OPG085 – Metalloendopeptidase OPG085, Vaccinia virus

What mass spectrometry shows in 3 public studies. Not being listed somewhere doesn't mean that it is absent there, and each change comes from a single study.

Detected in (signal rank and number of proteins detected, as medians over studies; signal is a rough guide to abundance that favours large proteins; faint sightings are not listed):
  THP-1 macrophages (Homo sapiens with Vaccinia virus) | rank 1100 of 7200 (1 study)
  HFFF-TERT fibroblasts (Homo sapiens with Vaccinia virus) | rank 1800 of 6500 (2 studies, 1300 to 2400)

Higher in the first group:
  human HFFF-TERT fibroblasts; vaccinia virus 6 h vs 18 h mock: 3.2x (n=3)
  human HFFF-TERT fibroblasts; vaccinia virus 8 h vs 18 h mock: 8x (n=3)
  human HFFF-TERT fibroblasts; vaccinia virus 12 h vs 18 h mock: 18x (n=3)
  human HFFF-TERT fibroblasts; vaccinia virus 18 h vs 18 h mock: 26x (n=3)
  human HFFF-TERT fibroblasts; vaccinia virus vs mock, both with AraC for 6 h: 1.7x (n=3)
  human HFFF-TERT telomerase-immortalised foreskin fibroblasts; MVA infection (8 h) vs mock-infected: 18x (n=2)
  human HFFF-TERT telomerase-immortalised foreskin fibroblasts; MVA infection (12 h) vs mock-infected: 26x (n=2)
  human HFFF-TERT telomerase-immortalised foreskin fibroblasts; MVA infection (18 h) vs mock-infected: 26x (n=2)
  human HFFF-TERT telomerase-immortalised foreskin fibroblasts; MVA infection with cytosine arabinoside (18 h) vs mock-infected: 6.8x (n=2)
  human PANC-1 pancreatic carcinoma cells; vvDD-IL15 vaccinia virus infection vs mock: 4.4x (n=4)
  human PANC-1 pancreatic carcinoma cells; vvDD-IL2 vaccinia virus infection vs mock: 3.7x (n=4)
  PMA-differentiated human THP-1 macrophages; MVA infection (4 h) vs mock-infected (4 h): 54x (n=2)
  PMA-differentiated human THP-1 macrophages; MVA infection (12 h) vs mock-infected (12 h): 120x (n=2)
  PMA-differentiated human THP-1 macrophages; MVA infection with cytosine arabinoside (12 h) vs mock-infected (12 h): 72x (n=2)
  PMA-differentiated human THP-1 macrophages; heat-inactivated MVA (12 h) vs mock-infected (12 h): 28x (n=2)

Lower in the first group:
  human HFFF-TERT fibroblasts; MG132 (from 2 h after infection) vs no MG132, in vaccinia virus infection at 12 h: 3.1x (n=3)